**VIT_10s0003g01000 (Malate dehydrogenase) in Vitis vinifera**

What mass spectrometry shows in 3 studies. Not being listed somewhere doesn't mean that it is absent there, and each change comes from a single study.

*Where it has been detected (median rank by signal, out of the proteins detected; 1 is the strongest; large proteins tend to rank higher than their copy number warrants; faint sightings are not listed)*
* berry mesocarp  #15 of 1400 (1 study)
* leaf petiole (Vitis vinifera with Grapevine red blotch virus)  #43 of 4000 (1 study)
* leaf petiole  #59 of 3900 (1 study)
* berry skin (Vitis vinifera with Vitis berlandieri with Vitis riparia)  #41 of 1000 (1 study)
* leaf (Vitis vinifera with Grapevine red blotch virus)  #84 of 3000 (1 study)
* leaf  #87 of 2900 (1 study)
* berry skin (Vitis vinifera with Vitis labrusca)  #61 of 820 (1 study)
* berry skin  #70 of 1000 (1 study)
* young leaf  #110 of 2400 (1 study)
* young leaf (Vitis vinifera with Grapevine red blotch virus)  #110 of 2400 (1 study)